**Chaetomium thermophilum CTHT_0012800 (aldehyde dehydrogenase (NAD(+))) [G0S195]**

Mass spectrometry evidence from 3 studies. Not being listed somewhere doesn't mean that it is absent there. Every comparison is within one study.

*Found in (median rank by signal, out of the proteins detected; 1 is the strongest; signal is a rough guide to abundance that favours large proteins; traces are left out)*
mycelium	rank 400 of 3700 (1 study)
cultured cells	rank 500 of 5000 (1 study)

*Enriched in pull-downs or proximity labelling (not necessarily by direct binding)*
ribosome-pellet fraction of anti-FLAG pull-downs from Chaetomium thermophilum membranes | SND3-TwinStrep/CCDC47-FLAG pull-down vs wild-type control pull-down, both in the ribosome-pellet fraction | quantified only in SND3/CCDC47 pellet (n=4)